**LOC100819278 – Late embryogenesis abundant protein, Glycine max**

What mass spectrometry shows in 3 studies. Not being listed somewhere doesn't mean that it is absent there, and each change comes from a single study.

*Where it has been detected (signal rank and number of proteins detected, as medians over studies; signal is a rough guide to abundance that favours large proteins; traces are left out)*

seed [no. 510 of 3500 (1 study)]
alternative protein food [no. 1200 of 4300 (1 study)]
radicle [no. 1500 of 3100 (1 study)]